Proteome of Pseudomonas aeruginosa PAO1 cells 2.5 minutes after phage ΦKZ infection, control antisense oligomer (1 to 213 of 2131)

Pseudomonas aeruginosa PAO1 cells were grown in Mueller–Hinton medium and treated for 30 minutes with a non-targeting control antisense oligomer, delivered into the cytosol by a cell-penetrating peptide. They were then infected with the jumbo phage ΦKZ and collected 2.5 minutes later as whole-cell lysates. ΦKZ builds a protein-shelled 'phage nucleus' around its genome during infection, but this sample comes from the very start of infection, before phage proteins accumulate.

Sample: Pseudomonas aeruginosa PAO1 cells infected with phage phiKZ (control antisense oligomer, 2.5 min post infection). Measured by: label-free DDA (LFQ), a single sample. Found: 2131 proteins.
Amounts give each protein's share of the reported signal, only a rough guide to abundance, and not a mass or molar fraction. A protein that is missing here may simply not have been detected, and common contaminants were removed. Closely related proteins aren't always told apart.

| Rank | Gene or accession | Protein name | Share (%) |
| --- | --- | --- | --- |
| 1 | oprI | outer membrane lipoprotein OprI | 2.8 |
| 2 | hupB | DNA-binding protein HU | 2.3 |
| 3 | groEL | molecular chaperone GroEL | 2 |
| 4 | rpmB | 50S ribosomal protein L28 | 1.5 |
| 5 | tufB | elongation factor Tu | 1.4 |
| 6 | NC_002516.2_prot_NP_253360.1_4672 | 50S ribosomal protein L25/general stress protein Ctc | 1.3 |
| 7 | oprF | outer membrane porin F | 1.3 |
| 8 | rpsD | 30S ribosomal protein S4 | 1.1 |
| 9 | rpsC | 30S ribosomal protein S3 | 1 |
| 10 | rplD | 50S ribosomal protein L4 | 0.96 |
| 11 | rplE | 50S ribosomal protein L5 | 0.93 |
| 12 | rpsE | 30S ribosomal protein S5 | 0.91 |
| 13 | rpsB | 30S ribosomal protein S2 | 0.87 |
| 14 | rpsG | 30S ribosomal protein S7 | 0.81 |
| 15 | rpsA | 30S ribosomal protein S1 | 0.8 |
| 16 | dnaK | molecular chaperone DnaK | 0.79 |
| 17 | atpA | ATP synthase subunit alpha | 0.78 |
| 18 | rplM | 50S ribosomal protein L13 | 0.78 |
| 19 | rplV | 50S ribosomal protein L22 | 0.76 |
| 20 | rplA | 50S ribosomal protein L1 | 0.76 |
| 21 | rplB | 50S ribosomal protein L2 | 0.75 |
| 22 | rplO | 50S ribosomal protein L15 | 0.74 |
| 23 | tsf | elongation factor Ts | 0.74 |
| 24 | fusA1 | elongation factor G | 0.71 |
| 25 | rplJ | 50S ribosomal protein L10 | 0.71 |
| 26 | rplW | 50S ribosomal protein L23 | 0.7 |
| 27 | rplU | 50S ribosomal protein L21 | 0.68 |
| 28 | oprL | peptidoglycan associated lipoprotein OprL | 0.66 |
| 29 | atpD | ATP synthase subunit beta | 0.66 |
| 30 | oprH | PhoP/Q and low Mg2+ inducible outer membrane protein H1 | 0.65 |
| 31 | rplR | 50S ribosomal protein L18 | 0.65 |
| 32 | tig | trigger factor | 0.61 |
| 33 | rplF | 50S ribosomal protein L6 | 0.61 |
| 34 | sucC | succinyl-CoA ligase subunit beta | 0.61 |
| 35 | rpmA | 50S ribosomal protein L27 | 0.6 |
| 36 | rplN | 50S ribosomal protein L14 | 0.6 |
| 37 | rpsQ | 30S ribosomal protein S17 | 0.6 |
| 38 | rpsK | 30S ribosomal protein S11 | 0.57 |
| 39 | rpsN | 30S ribosomal protein S14 | 0.57 |
| 40 | rplC | 50S ribosomal protein L3 | 0.56 |
| 41 | rplK | 50S ribosomal protein L11 | 0.56 |
| 42 | rpsS | 30S ribosomal protein S19 | 0.53 |
| 43 | rpmD | 50S ribosomal protein L30 | 0.52 |
| 44 | rpoA | DNA-directed RNA polymerase subunit alpha | 0.52 |
| 45 | hcp1 | protein secretion apparatus assembly protein | 0.51 |
| 46 | lpdG | 2-oxoglutarate dehydrogenase complex dihydrolipoyl dehydrogenase | 0.49 |
| 47 | fliC | B-type flagellin | 0.49 |
| 48 | rplS | 50S ribosomal protein L19 | 0.48 |
| 49 | rpsP | 30S ribosomal protein S16 | 0.47 |
| 50 | NC_002516.2_prot_NP_252219.1_3527 | peroxidase | 0.47 |
| 51 | rpsU | 30S ribosomal protein S21 | 0.46 |
| 52 | rpsL | 30S ribosomal protein S12 | 0.44 |
| 53 | rplX | 50S ribosomal protein L24 | 0.44 |
| 54 | rpsT | 30S ribosomal protein S20 | 0.44 |
| 55 | rpsO | 30S ribosomal protein S15 | 0.44 |
| 56 | rpoB | DNA-directed RNA polymerase subunit beta | 0.43 |
| 57 | rpsM | 30S ribosomal protein S13 | 0.43 |
| 58 | htpG | chaperone protein HtpG | 0.41 |
| 59 | rpsI | 30S ribosomal protein S9 | 0.4 |
| 60 | glyA3 | serine hydroxymethyltransferase | 0.4 |
| 61 | rpsJ | 30S ribosomal protein S10 | 0.39 |
| 62 | rplL | 50S ribosomal protein L7/L12 | 0.39 |
| 63 | ahpC | alkyl hydroperoxide reductase | 0.39 |
| 64 | rpsR | 30S ribosomal protein S18 | 0.39 |
| 65 | rpmF | 50S ribosomal protein L32 | 0.38 |
| 66 | etfA | electron transfer flavoprotein subunit alpha | 0.36 |
| 67 | sdhA | succinate dehydrogenase flavoprotein subunit | 0.36 |
| 68 | potA | polyamine transporter ATP-binding protein PotA | 0.35 |
| 69 | rplP | 50S ribosomal protein L16 | 0.35 |
| 70 | aceF | dihydrolipoamide acetyltransferase | 0.35 |
| 71 | NC_002516.2_prot_NP_248968.1_277 | hypothetical protein | 0.35 |
| 72 | NC_002516.2_prot_NP_251691.1_3000 | glyceraldehyde-3-phosphate dehydrogenase | 0.35 |
| 73 | sucD | succinyl-CoA ligase subunit alpha | 0.35 |
| 74 | rpsH | 30S ribosomal protein S8 | 0.34 |
| 75 | NC_002516.2_prot_NP_248760.1_71 | hypothetical protein | 0.34 |
| 76 | rpsF | 30S ribosomal protein S6 | 0.33 |
| 77 | pilA | type 4 fimbrial protein PilA | 0.32 |
| 78 | acnB | aconitate hydratase B | 0.31 |
| 79 | etfB | electron transfer flavoprotein subunit beta | 0.31 |
| 80 | rplQ | 50S ribosomal protein L17 | 0.31 |
| 81 | oprD | porin D | 0.31 |
| 82 | NC_002516.2_prot_NP_251450.1_2759 | hypothetical protein | 0.3 |
| 83 | aceE | pyruvate dehydrogenase subunit E1 | 0.29 |
| 84 | rpmH | 50S ribosomal protein L34 | 0.29 |
| 85 | glnA | glutamine synthetase | 0.29 |
| 86 | NC_002516.2_prot_NP_249744.1_1052 | hypothetical protein | 0.29 |
| 87 | sucB | 2-oxoglutarate dehydrogenase complex dihydrolipoyllysine-residue succinyltransferase | 0.29 |
| 88 | icd | isocitrate dehydrogenase | 0.29 |
| 89 | idh | isocitrate dehydrogenase | 0.28 |
| 90 | ndk | nucleoside diphosphate kinase | 0.28 |
| 91 | rpoC | DNA-directed RNA polymerase subunit beta | 0.28 |
| 92 | purB | adenylosuccinate lyase | 0.28 |
| 93 | putA | bifunctional proline dehydrogenase/pyrroline-5-carboxylate dehydrogenase | 0.27 |
| 94 | sucA | 2-oxoglutarate dehydrogenase subunit E1 | 0.27 |
| 95 | atpG | ATP synthase subunit gamma | 0.27 |
| 96 | NC_002516.2_prot_NP_253119.1_4430 | cytochrome C1 | 0.27 |
| 97 | mvaT | transcriptional regulator MvaT | 0.25 |
| 98 | nrdB | ribonucleotide-diphosphate reductase subunit beta | 0.24 |
| 99 | gltA | citrate synthase | 0.24 |
| 100 | rne | ribonuclease E | 0.24 |
| 101 | pnp | polynucleotide phosphorylase | 0.23 |
| 102 | fabB | 3-oxoacyl-ACP synthase | 0.22 |
| 103 | dnaJ | molecular chaperone DnaJ | 0.21 |
| 104 | accC | acetyl-CoA carboxylase biotin carboxylase subunit | 0.21 |
| 105 | infB | translation initiation factor IF-2 | 0.21 |
| 106 | ssb | single-stranded DNA-binding protein | 0.21 |
| 107 | metK | S-adenosylmethionine synthetase | 0.19 |
| 108 | NC_004629.1_prot_NP_803686.1_150 | major head protein | 0.19 |
| 109 | ilvC | ketol-acid reductoisomerase | 0.19 |
| 110 | typA | regulatory protein TypA | 0.18 |
| 111 | infC | translation initiation factor IF-3 | 0.18 |
| 112 | pckA | phosphoenolpyruvate carboxykinase | 0.18 |
| 113 | hpd | 4-hydroxyphenylpyruvate dioxygenase | 0.18 |
| 114 | iscS | cysteine desulfurase | 0.18 |
| 115 | nrdA | ribonucleotide-diphosphate reductase subunit alpha | 0.17 |
| 116 | wbpA | UDP-N-acetyl-d-glucosamine 6-dehydrogenase | 0.17 |
| 117 | sdhC | succinate dehydrogenase subunit C | 0.17 |
| 118 | NC_002516.2_prot_NP_253478.1_4793 | hypothetical protein | 0.17 |
| 119 | fda | fructose-1,6-bisphosphate aldolase | 0.17 |
| 120 | purA | adenylosuccinate synthetase | 0.17 |
| 121 | hslU | ATP-dependent protease ATP-binding subunit HslU | 0.16 |
| 122 | lpxC |  | 0.16 |
| 123 | oprE | anaerobically-induced outer membrane porin OprE | 0.16 |
| 124 | secA | preprotein translocase subunit SecA | 0.16 |
| 125 | pctC | chemotactic transducer PctC | 0.16 |
| 126 | rplI | 50S ribosomal protein L9 | 0.15 |
| 127 | icmP | insulin-cleaving metalloproteinase outer membrane protein | 0.15 |
| 128 | rplT | 50S ribosomal protein L20 | 0.15 |
| 129 | sahH | adenosylhomocysteinase | 0.15 |
| 130 | serA | D-3-phosphoglycerate dehydrogenase | 0.15 |
| 131 | guaB | inosine 5-monophosphate dehydrogenase | 0.15 |
| 132 | acpP | acyl carrier protein | 0.15 |
| 133 | NC_002516.2_prot_NP_248774.1_85 | hypothetical protein | 0.15 |
| 134 | rnpA | ribonuclease P | 0.15 |
| 135 | prs | ribose-phosphate pyrophosphokinase | 0.14 |
| 136 | fur | ferric uptake regulation protein | 0.14 |
| 137 | tyrZ | tyrosine--tRNA ligase | 0.14 |
| 138 | argG | argininosuccinate synthase | 0.14 |
| 139 | fabG | 3-oxoacyl- | 0.14 |
| 140 | NC_002516.2_prot_NP_248957.1_266 | 5-aminovalerate aminotransferase DavT | 0.14 |
| 141 | pepA | leucyl aminopeptidase | 0.14 |
| 142 | clpB | chaperone protein ClpB | 0.14 |
| 143 | nusG | transcription antitermination protein NusG | 0.14 |
| 144 | NC_002516.2_prot_NP_253733.1_5048 | malic enzyme | 0.14 |
| 145 | ribE | 6,7-dimethyl-8-ribityllumazine synthase | 0.14 |
| 146 | nusA | transcription elongation factor NusA | 0.14 |
| 147 | guaA | GMP synthase | 0.13 |
| 148 | eno | enolase | 0.13 |
| 149 | NC_002516.2_prot_NP_252417.1_3727 | hypothetical protein | 0.13 |
| 150 | purU1 | formyltetrahydrofolate deformylase | 0.13 |
| 151 | NC_002516.2_prot_NP_249480.1_790 | amino acid permease | 0.13 |
| 152 | mucD | serine protease MucD | 0.13 |
| 153 | NC_002516.2_prot_NP_252337.1_3646 | hypothetical protein | 0.13 |
| 154 | NC_002516.2_prot_NP_249147.1_457 | cold-shock protein | 0.13 |
| 155 | pyrG | CTP synthetase | 0.12 |
| 156 | aspS | aspartate--tRNA ligase | 0.12 |
| 157 | ppsA | phosphoenolpyruvate synthase | 0.12 |
| 158 | dapB | 4-hydroxy-tetrahydrodipicolinate reductase | 0.12 |
| 159 | rpmE | 50S ribosomal protein L31 | 0.12 |
| 160 | rpoD | RNA polymerase sigma factor RpoD | 0.12 |
| 161 | pagL | lipid A 3-O-deacylase | 0.12 |
| 162 | dnaN | DNA polymerase III subunit beta | 0.12 |
| 163 | NC_002516.2_prot_NP_253023.1_4334 | fumarase | 0.11 |
| 164 | rpmG | 50S ribosomal protein L33 | 0.11 |
| 165 | efp | elongation factor P | 0.11 |
| 166 | lysS | lysine--tRNA ligase | 0.11 |
| 167 | purC | phosphoribosylaminoimidazole-succinocarboxamide synthase | 0.11 |
| 168 | fabA | 3-hydroxydecanoyl-ACP dehydratase | 0.11 |
| 169 | NC_002516.2_prot_NP_251738.1_3047 | ribosomal RNA large subunit methyltransferase K/L | 0.11 |
| 170 | NC_002516.2_prot_NP_251829.1_3138 | aspartate aminotransferase | 0.11 |
| 171 | mexA | multidrug resistance protein MexA | 0.11 |
| 172 | mreB | rod shape-determining protein MreB | 0.11 |
| 173 | tktA | transketolase | 0.11 |
| 174 | recA | recombinase A | 0.11 |
| 175 | NC_002516.2_prot_NP_253285.1_4595 | ABC transporter ATP-binding protein | 0.11 |
| 176 | mexB | multidrug resistance protein MexB | 0.11 |
| 177 | NC_002516.2_prot_NP_252304.1_3613 | hypothetical protein | 0.11 |
| 178 | ilvE | branched-chain amino acid aminotransferase | 0.11 |
| 179 | dacC | D-ala-D-ala-carboxypeptidase | 0.11 |
| 180 | lysC | aspartokinase | 0.11 |
| 181 | NC_002516.2_prot_NP_249979.1_1287 | hypothetical protein | 0.11 |
| 182 | thrS | threonine--tRNA ligase | 0.1 |
| 183 | accD | acetyl-CoA carboxylase carboxyltransferase subunit beta | 0.1 |
| 184 | leuS | leucine--tRNA ligase | 0.1 |
| 185 | purH | bifunctional phosphoribosylaminoimidazolecarboxamide formyltransferase/IMP cyclohydrolase | 0.1 |
| 186 | clpX | ATP-dependent protease ATP-binding subunit ClpX | 0.1 |
| 187 | NC_002516.2_prot_NP_251640.1_2949 | reductase | 0.1 |
| 188 | ftsH | cell division protein FtsH | 0.1 |
| 189 | NC_002516.2_prot_NP_253692.1_5007 | carbamoyl transferase | 0.1 |
| 190 | gatB | aspartyl/glutamyl-tRNA amidotransferase subunit B | 0.1 |
| 191 | putP | sodium/proline symporter PutP | 0.098 |
| 192 | rho | transcription termination factor Rho | 0.098 |
| 193 | NC_002516.2_prot_NP_253865.1_5179 | hypothetical protein | 0.096 |
| 194 | thiC | thiamine biosynthesis protein ThiC | 0.095 |
| 195 | glnS | glutamine--tRNA ligase | 0.094 |
| 196 | NC_002516.2_prot_NP_249029.1_339 | hypothetical protein | 0.094 |
| 197 | carB | carbamoyl phosphate synthase large subunit | 0.092 |
| 198 | gdhB | NAD-specific glutamate dehydrogenase | 0.092 |
| 199 | pheT | phenylalanine--tRNA ligase subunit beta | 0.092 |
| 200 | ccoN1 | cbb3-type cytochrome C oxidase subunit I | 0.091 |
| 201 | NC_002516.2_prot_NP_251952.1_3258 | FkbP-type peptidyl-prolyl cis-trans isomerase | 0.089 |
| 202 | nuoG | NADH-quinone oxidoreductase subunit G | 0.089 |
| 203 | atpB | ATP synthase subunit A | 0.089 |
| 204 | aceA | isocitrate lyase | 0.089 |
| 205 | ftsZ | cell division protein FtsZ | 0.089 |
| 206 | NC_002516.2_prot_NP_254255.1_5570 | inner membrane protein translocase subunit YidC | 0.088 |
| 207 | proS | proline--tRNA ligase | 0.087 |
| 208 | secB | preprotein translocase subunit SecB | 0.087 |
| 209 | radA | DNA repair protein RadA | 0.087 |
| 210 | mqoA | malate:quinone oxidoreductase | 0.087 |
| 211 | NC_002516.2_prot_NP_249760.1_1068 | hypothetical protein | 0.086 |
| 212 | dapD | 2,3,4,5-tetrahydropyridine-2,6-dicarboxylate N-succinyltransferase | 0.085 |
| 213 | NC_002516.2_prot_NP_252418.1_3728 | hypothetical protein | 0.085 |

The most abundant proteins are those of an actively growing Gram-negative bacterium: many ribosomal proteins, elongation factors Tu, Ts and G, the chaperones GroEL, DnaK and trigger factor, the nucleoid protein HU, and the outer-membrane proteins OprI, OprF and OprL. The type VI secretion tube protein Hcp1 and flagellin are also prominent. No phage proteins rank near the top at this early time point.